PF3D7_0205500, DNA-directed RNA polymerase II 16 kDa subunit, putative, Plasmodium falciparum [O96150]

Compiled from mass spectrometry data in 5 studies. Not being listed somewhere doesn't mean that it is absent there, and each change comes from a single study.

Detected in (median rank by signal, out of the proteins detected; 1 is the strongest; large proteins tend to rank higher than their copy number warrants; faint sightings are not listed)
* asexual blood stage (Plasmodium falciparum with Homo sapiens) [#560 of 5900 (1 study)]
* cultured cells (Plasmodium falciparum with Homo sapiens) [#380 of 2500 (1 study)]
* gametocytes [#970 of 4300 (1 study)]
* cultured cells [#1200 of 3800 (2 studies, 710 to 1700)]
* stage V gametocytes [#980 of 2300 (1 study)]